Raet1d (Retinoic acid early-inducible protein 1-delta), Mus musculus

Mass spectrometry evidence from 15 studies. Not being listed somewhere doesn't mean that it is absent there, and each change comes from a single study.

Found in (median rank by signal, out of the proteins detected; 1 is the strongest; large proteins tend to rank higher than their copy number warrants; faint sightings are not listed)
GT1-7 cells [rank 1600 of 3700 (1 study)]
tenocytes [rank 3500 of 6200 (1 study)]
liver [rank 3600 of 6100 (4 studies, 2100 to 5000)]
ML-1 cells [rank 4800 of 7000 (1 study)]
anterior presomitic mesoderm [rank 5300 of 7800 (1 study)]
somites [rank 5300 of 7500 (1 study)]

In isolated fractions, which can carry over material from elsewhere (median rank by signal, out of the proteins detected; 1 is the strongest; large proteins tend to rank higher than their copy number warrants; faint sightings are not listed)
E0771 LM2 cells, plasma membrane [rank 810 of 3300 (1 study)]
brain endothelial cells, extracellular vesicles [rank 1200 of 4900 (1 study)]

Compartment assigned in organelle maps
plasma membrane [liver]

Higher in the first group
CCDC134 knockout vs control sgRen — Hoxb8-immortalized myeloid progenitors from C57BL/6 mice differentiated into macrophages in culture — 1.9-fold (n=4)
hepatocyte Tsc1 knockout with RagA GTP vs wild type — livers of adult female mice after 24 h fasting — 1.5-fold (n=4)
postnatal day 15 vs day 10 — oocytes isolated from mouse ovaries — quantified only in P15 (n=6)

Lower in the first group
CDAHFD vs regular chow — liver of mice — 1.8-fold (n=6)
hepatocyte Tsc1 knockout vs wild type — livers of adult female mice after 24 h fasting — 1.6-fold (n=4)